Plasmodium falciparum PF3D7_1241900, Tetratricopeptide repeat protein, putative

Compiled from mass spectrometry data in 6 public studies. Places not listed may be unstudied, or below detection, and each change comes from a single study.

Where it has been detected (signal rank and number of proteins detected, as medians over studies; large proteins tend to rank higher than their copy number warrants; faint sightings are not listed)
  gametocytes: rank 790 of 4300 (1 study)
  asexual blood stage (Plasmodium falciparum with Homo sapiens): rank 1100 of 5900 (1 study)
  cultured cells (Plasmodium falciparum with Homo sapiens): rank 1200 of 2500 (1 study)
  cultured cells: rank 1500 of 3800 (2 studies, 1400 to 1600)
  stage V gametocytes: rank 1500 of 2300 (1 study)

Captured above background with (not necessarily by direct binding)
  rapalog-induced miniTurbo recruitment to PfVAP vs no rapalog [streptavidin pull-downs from Plasmodium falciparum 3D7 blood-stage parasites expressing 2xFKBP-PfVAP and FRB-miniTurbo]: 5.4-fold (n=3)